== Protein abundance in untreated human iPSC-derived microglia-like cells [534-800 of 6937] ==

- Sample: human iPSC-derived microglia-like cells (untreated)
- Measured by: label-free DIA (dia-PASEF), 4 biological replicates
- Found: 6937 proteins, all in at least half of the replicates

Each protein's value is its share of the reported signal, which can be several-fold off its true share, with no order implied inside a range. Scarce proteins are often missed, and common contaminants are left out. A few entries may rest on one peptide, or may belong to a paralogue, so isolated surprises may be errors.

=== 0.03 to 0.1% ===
gene,protein_id,protein_name
ABI3,Q9P2A4,ABI gene family member 3
ACAA1,P09110,"3-ketoacyl-CoA thiolase, peroxisomal"
ACAA2,P42765,"3-ketoacyl-CoA thiolase, mitochondrial"
ACADVL,P49748,"Very long-chain specific acyl-CoA dehydrogenase, mitochondrial"
ACLY,P53396,ATP-citrate synthase
ACP1,P24666,Low molecular weight phosphotyrosine protein phosphatase
AKR7A2,O43488,Aflatoxin B1 aldehyde reductase member 2
ALDH7A1,P49419,Alpha-aminoadipic semialdehyde dehydrogenase
ANP32A,P39687,Acidic leucine-rich nuclear phosphoprotein 32 family member A
APBB1IP,Q7Z5R6,Amyloid beta A4 precursor protein-binding family B member 1-interacting protein
ATP6AP1,Q15904,V-type proton ATPase subunit S1
ATP6V0C,P27449,V-type proton ATPase 16 kDa proteolipid subunit c
ATP6V1C1,P21283,V-type proton ATPase subunit C 1
BCAP31,P51572,B-cell receptor-associated protein 31
BDH1,Q02338,"D-beta-hydroxybutyrate dehydrogenase, mitochondrial"
CAND1,Q86VP6,Cullin-associated NEDD8-dissociated protein 1
CASP1,P29466,Caspase-1
CCT7,Q99832,T-complex protein 1 subunit eta
COLGALT1,Q8NBJ5,Procollagen galactosyltransferase 1
COPB2,P35606,Coatomer subunit beta'
CPNE3,O75131,Copine-3
CSNK2A1,P68400,Casein kinase II subunit alpha
CTSL,P07711,Procathepsin L
CYC1,P08574,"Cytochrome c1, heme protein, mitochondrial"
DCXR,Q7Z4W1,L-xylulose reductase
DYNC1H1,Q14204,Cytoplasmic dynein 1 heavy chain 1
EIF4A3,P38919,Eukaryotic initiation factor 4A-III
ELAVL1,Q15717,ELAV-like protein 1
ERP44,Q9BS26,Endoplasmic reticulum resident protein 44
FECH,P22830,"Ferrochelatase, mitochondrial"
FH,P07954,"Fumarate hydratase, mitochondrial"
FLOT2,Q14254,Flotillin-2
GBA1,P04062,Lysosomal acid glucosylceramidase
GPX5,O75715,Epididymal secretory glutathione peroxidase
GRN,P28799,Progranulin
GSTM2,P28161,Glutathione S-transferase Mu 2
GSTM5,P46439,Glutathione S-transferase Mu 5
HCK,P08631,Tyrosine-protein kinase HCK
HCLS1,P14317,Hematopoietic lineage cell-specific protein
HDGF,P51858,Hepatoma-derived growth factor
HLA-A,P04439,"HLA class I histocompatibility antigen, A alpha chain"
HPRT1,P00492,Hypoxanthine-guanine phosphoribosyltransferase
IFI16,Q16666,Gamma-interferon-inducible protein 16
IL18,Q14116,Interleukin-18
IL34,Q6ZMJ4,Interleukin-34
IL4I1,Q96RQ9,L-amino-acid oxidase
IMMT,Q16891,MICOS complex subunit MIC60
INPP5D,Q92835,"Phosphatidylinositol 3,4,5-trisphosphate 5-phosphatase 1"
KHSRP,Q92945,Far upstream element-binding protein 2
LASP1,Q14847,LIM and SH3 domain protein 1
LGALS1,P09382,Galectin-1
LGMN,Q99538,Legumain
LPCAT3,Q6P1A2,Lysophospholipid acyltransferase 5
MANF,P55145,Mesencephalic astrocyte-derived neurotrophic factor
MAPK3,P27361,Mitogen-activated protein kinase 3
MATR3,P43243,Matrin-3
MICAL1,Q8TDZ2,[F-actin]-monooxygenase MICAL1
MIF,P14174,Macrophage migration inhibitory factor
MLEC,Q14165,Malectin
MOB1A,Q9H8S9,MOB kinase activator 1A
MTHFD1,P11586,"C-1-tetrahydrofolate synthase, cytoplasmic"
MYOF,Q9NZM1,Myoferlin
NARS1,O43776,"Asparagine--tRNA ligase, cytoplasmic"
NCF1,P14598,Neutrophil cytosol factor 1
NIPSNAP1,Q9BPW8,Protein NipSnap homolog 1
NNT,Q13423,"NAD(P) transhydrogenase, mitochondrial"
NUDT21,O43809,Cleavage and polyadenylation specificity factor subunit 5
OTUB1,Q96FW1,Ubiquitin thioesterase OTUB1
PARP1,P09874,Poly [ADP-ribose] polymerase 1
PC,P11498,"Pyruvate carboxylase, mitochondrial"
PCYOX1,Q9UHG3,Prenylcysteine oxidase 1
PDHA2,P29803,"Pyruvate dehydrogenase E1 component subunit alpha, testis-specific form, mitochondrial"
PNP,P00491,Purine nucleoside phosphorylase
PPP1CA,P62136,Serine/threonine-protein phosphatase PP1-alpha catalytic subunit
PRDX2,P32119,Peroxiredoxin-2
PRPF8,Q6P2Q9,Pre-mRNA-processing-splicing factor 8
PSMA3,P25788,Proteasome subunit alpha type-3
PSMA4,P25789,Proteasome subunit alpha type-4
PSMA7,O14818,Proteasome subunit alpha type-7
PSMB1,P20618,Proteasome subunit beta type-1
PSMC1,P62191,26S proteasome regulatory subunit 4
PSMC2,P35998,26S proteasome regulatory subunit 7
PSMC5,P62195,26S proteasome regulatory subunit 8
PSMD11,O00231,26S proteasome non-ATPase regulatory subunit 11
PSME2,Q9UL46,Proteasome activator complex subunit 2
PTPA,Q15257,Serine/threonine-protein phosphatase 2A activator
PYGM,P11217,"Glycogen phosphorylase, muscle form"
RAB2A,P61019,Ras-related protein Rab-2A
RBBP7,Q16576,Histone-binding protein RBBP7
RPL12,P30050,Large ribosomal subunit protein uL11
RPL13A,P40429,Large ribosomal subunit protein uL13
RPL23,P62829,Large ribosomal subunit protein uL14
RPL29,P47914,Large ribosomal subunit protein eL29
RPL31,P62899,Large ribosomal subunit protein eL31
RPL34,P49207,Large ribosomal subunit protein eL34
RPL35,P42766,Large ribosomal subunit protein uL29
RPL38,P63173,Large ribosomal subunit protein eL38
RPL5,P46777,Large ribosomal subunit protein uL18
RPL9,P32969,Large ribosomal subunit protein uL6
RPS10,P46783,Small ribosomal subunit protein eS10
RPS21,P63220,Small ribosomal subunit protein eS21
RPS29,P62273,Small ribosomal subunit protein uS14
RPS5,P46782,Small ribosomal subunit protein uS7
RPS6KA3,P51812,Ribosomal protein S6 kinase alpha-3
RTN4,Q9NQC3,Reticulon-4
S100A11,P31949,Protein S100-A11
SARS1,P49591,"Serine--tRNA ligase, cytoplasmic"
SCARB2,Q14108,Lysosome membrane protein 2
SDHB,P21912,"Succinate dehydrogenase [ubiquinone] iron-sulfur subunit, mitochondrial"
SEPTIN7,Q16181,Septin-7
SERPINB6,P35237,Serpin B6
SFXN3,Q9BWM7,Sideroflexin-3
SLC25A4,P12235,ADP/ATP translocase 1
SNRPGP15/SNRPG,A8MWD9,Putative small nuclear ribonucleoprotein G-like protein 15
SNX2,O60749,Sorting nexin-2
SRC,P12931,Proto-oncogene tyrosine-protein kinase Src
SRP9,P49458,Signal recognition particle 9 kDa protein
SRSF2,Q01130,Serine/arginine-rich splicing factor 2
SRSF7,Q16629,Serine/arginine-rich splicing factor 7
SSR4,P51571,Translocon-associated protein subunit delta
STT3A,P46977,Dolichyl-diphosphooligosaccharide--protein glycosyltransferase subunit STT3A
SYNCRIP,O60506,Heterogeneous nuclear ribonucleoprotein Q
TCP1,P17987,T-complex protein 1 subunit alpha
TPD52L2,O43399,Tumor protein D54
TPT1,P13693,Translationally-controlled tumor protein
TST,Q16762,Thiosulfate sulfurtransferase
TXN,P10599,Thioredoxin
U2AF2,P26368,Splicing factor U2AF 65 kDa subunit
UBE2I,P63279,SUMO-conjugating enzyme UBC9
UBE2L3,P68036,Ubiquitin-conjugating enzyme E2 L3
UBE2V1,Q13404,Ubiquitin-conjugating enzyme E2 variant 1
UGGT1,Q9NYU2,UDP-glucose:glycoprotein glucosyltransferase 1
UQCC1,Q9NVA1,Ubiquinol-cytochrome c reductase complex assembly factor 1
UQCR10,Q9UDW1,Cytochrome b-c1 complex subunit 9
UQCRB,P14927,Cytochrome b-c1 complex subunit 7
USP5,P45974,Ubiquitin carboxyl-terminal hydrolase 5
VPS26A,O75436,Vacuolar protein sorting-associated protein 26A
YARS1,P54577,"Tyrosine--tRNA ligase, cytoplasmic"

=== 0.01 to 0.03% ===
gene,accession,protein
ACAT2,Q9BWD1,"Acetyl-CoA acetyltransferase, cytosolic"
ACOT9,Q9Y305,"Acyl-coenzyme A thioesterase 9, mitochondrial"
AKR1B15,C9JRZ8,Aldo-keto reductase family 1 member B15
AMPD3,Q01432,AMP deaminase 3
ANXA11,P50995,Annexin A11
ANXA4,P09525,Annexin A4
AP2A1,O95782,AP-2 complex subunit alpha-1
AP2A2,O94973,AP-2 complex subunit alpha-2
AP2M1,Q96CW1,AP-2 complex subunit mu
APEH,P13798,Acylamino-acid-releasing enzyme
ARHGAP4,P98171,Rho GTPase-activating protein 4
ARL8A,Q96BM9,ADP-ribosylation factor-like protein 8A
ARRB1,P49407,Beta-arrestin-1
ARRB2,P32121,Beta-arrestin-2
ARSA,P15289,Arylsulfatase A
ARSB,P15848,Arylsulfatase B
ATP2A1,O14983,Sarcoplasmic/endoplasmic reticulum calcium ATPase 1
ATP2A2,P16615,Sarcoplasmic/endoplasmic reticulum calcium ATPase 2
ATP6V0A1,Q93050,V-type proton ATPase 116 kDa subunit a 1
BLVRB,P30043,Flavin reductase (NADPH)
C1QB,P02746,Complement C1q subcomponent subunit B
CACYBP,Q9HB71,Calcyclin-binding protein
CCT5,P48643,T-complex protein 1 subunit epsilon
CD9,P21926,CD9 antigen
CMPK1,P30085,UMP-CMP kinase
COPB1,P53618,Coatomer subunit beta
COPG1,Q9Y678,Coatomer subunit gamma-1
CORO7,P57737,Coronin-7
CPT2,P23786,"Carnitine O-palmitoyltransferase 2, mitochondrial"
CYB5R1,Q9UHQ9,NADH-cytochrome b5 reductase 1
DAD1,P61803,Dolichyl-diphosphooligosaccharide--protein glycosyltransferase subunit DAD1
DARS1,P14868,"Aspartate--tRNA ligase, cytoplasmic"
DDB1,Q16531,DNA damage-binding protein 1
DEK,P35659,Protein DEK
DHX15,O43143,ATP-dependent RNA helicase DHX15
DNAJB11,Q9UBS4,DnaJ homolog subfamily B member 11
DNPH1,O43598,5-hydroxymethyl-dUMP N-hydrolase
EFTUD2,Q15029,116 kDa U5 small nuclear ribonucleoprotein component
EIF3A,Q14152,Eukaryotic translation initiation factor 3 subunit A
EIF3C,Q99613,Eukaryotic translation initiation factor 3 subunit C
EIF3I,Q13347,Eukaryotic translation initiation factor 3 subunit I
EIF4E,P06730,Eukaryotic translation initiation factor 4E
ELMO2,Q96JJ3,Engulfment and cell motility protein 2
EPRS1,P07814,Bifunctional glutamate/proline--tRNA ligase
EVL,Q9UI08,Ena/VASP-like protein
FAU,P62861,Ubiquitin-like FUBI-ribosomal protein eS30 fusion protein
FKBP2,P26885,Peptidyl-prolyl cis-trans isomerase FKBP2
FKBP4,Q02790,Peptidyl-prolyl cis-trans isomerase FKBP4
FUBP1,Q96AE4,Far upstream element-binding protein 1
GALNS,P34059,N-acetylgalactosamine-6-sulfatase
GATM,P50440,"Glycine amidinotransferase, mitochondrial"
GLOD4,Q9HC38,Glyoxalase domain-containing protein 4
GNAS,P63092,Guanine nucleotide-binding protein G(s) subunit alpha isoforms short
HADH,Q16836,"Hydroxyacyl-coenzyme A dehydrogenase, mitochondrial"
HDAC1,Q13547,Histone deacetylase 1
HP1BP3,Q5SSJ5,Heterochromatin protein 1-binding protein 3
IARS1,P41252,"Isoleucine--tRNA ligase, cytoplasmic"
IDH3B,O43837,"Isocitrate dehydrogenase [NAD] subunit beta, mitochondrial"
IDH3G,P51553,"Isocitrate dehydrogenase [NAD] subunit gamma, mitochondrial"
IFI30,P13284,Gamma-interferon-inducible lysosomal thiol reductase
ILK,Q13418,Scaffold protein ILK
IMPDH2,P12268,Inosine-5'-monophosphate dehydrogenase 2
ITGAL,P20701,Integrin alpha-L
ITGAX,P20702,Integrin alpha-X
LAMTOR2,Q9Y2Q5,Ragulator complex protein LAMTOR2
LMAN2,Q12907,Vesicular integral-membrane protein VIP36
LONP1,P36776,"Lon protease homolog, mitochondrial"
LRRC59,Q96AG4,Leucine-rich repeat-containing protein 59
MAT2B,Q9NZL9,Methionine adenosyltransferase 2 subunit beta
MVP,Q14764,Major vault protein
MYL6,P60660,Myosin light polypeptide 6
NAP1L1,P55209,Nucleosome assembly protein 1-like 1
NAPA,P54920,Alpha-soluble NSF attachment protein
NCEH1,Q6PIU2,Neutral cholesterol ester hydrolase 1
NCF2,P19878,Neutrophil cytosol factor 2
NCSTN,Q92542,Nicastrin
NDUFA10,O95299,"NADH dehydrogenase [ubiquinone] 1 alpha subcomplex subunit 10, mitochondrial"
NDUFA13,Q9P0J0,NADH dehydrogenase [ubiquinone] 1 alpha subcomplex subunit 13
NDUFA4,O00483,Cytochrome c oxidase subunit NDUFA4
NDUFV1,P49821,"NADH dehydrogenase [ubiquinone] flavoprotein 1, mitochondrial"
NME1,P15531,Nucleoside diphosphate kinase A
NUDT5,Q9UKK9,ADP-sugar pyrophosphatase
OLA1,Q9NTK5,Obg-like ATPase 1
OLFML3,Q9NRN5,Olfactomedin-like protein 3
PAFAH1B1,P43034,Platelet-activating factor acetylhydrolase IB subunit beta
PAICS,P22234,Bifunctional phosphoribosylaminoimidazole carboxylase/phosphoribosylaminoimidazole succinocarboxamide synthetase
PDCD6IP,Q8WUM4,Programmed cell death 6-interacting protein
PDXK,O00764,Pyridoxal kinase
PGM1,P36871,Phosphoglucomutase-1
PLBD2,Q8NHP8,Putative phospholipase B-like 2
PRKCE,Q02156,Protein kinase C epsilon type
PSMB4,P28070,Proteasome subunit beta type-4
PSMC3,P17980,26S proteasome regulatory subunit 6A
PSMD1,Q99460,26S proteasome non-ATPase regulatory subunit 1
PSMD14,O00487,26S proteasome non-ATPase regulatory subunit 14
PSMD2,Q13200,26S proteasome non-ATPase regulatory subunit 2
PSMD3,O43242,26S proteasome non-ATPase regulatory subunit 3
PYGL,P06737,"Glycogen phosphorylase, liver form"
QARS1,P47897,Glutamine--tRNA ligase
RALB,P11234,Ras-related protein Ral-B
RASAL3,Q86YV0,RAS protein activator like-3
RCC2,Q9P258,Protein RCC2
RECQL,P46063,ATP-dependent DNA helicase Q1
RGS10,O43665,Regulator of G-protein signaling 10
RPL21,P46778,Large ribosomal subunit protein eL21
RRAGC,Q9HB90,Ras-related GTP-binding protein C
RUVBL1,Q9Y265,RuvB-like 1
RUVBL2,Q9Y230,RuvB-like 2
SAMM50,Q9Y512,Sorting and assembly machinery component 50 homolog
SEPTIN9,Q9UHD8,Septin-9
SERPINB1,P30740,Leukocyte elastase inhibitor
SERPINB9,P50453,Serpin B9
SHROOM3,Q8TF72,Protein Shroom3
SPCS2,Q15005,Signal peptidase complex subunit 2
SRSF6,Q13247,Serine/arginine-rich splicing factor 6
STOM,P27105,Stomatin
STX7,O15400,Syntaxin-7
TAGLN2,P37802,Transgelin-2
TARS1,P26639,"Threonine--tRNA ligase 1, cytoplasmic"
TCIRG1,Q13488,V-type proton ATPase 116 kDa subunit a 3
TGFB1,P01137,Transforming growth factor beta-1 proprotein
TINAGL1,Q9GZM7,Tubulointerstitial nephritis antigen-like
TMX1,Q9H3N1,Thioredoxin-related transmembrane protein 1
TRIM28,Q13263,Transcription intermediary factor 1-beta
VPS29,Q9UBQ0,Vacuolar protein sorting-associated protein 29
VPS4B,O75351,Vacuolar protein sorting-associated protein 4B
XPO1,O14980,Exportin-1
YBX1,P67809,Y-box-binding protein 1
YWHAQ,P27348,14-3-3 protein theta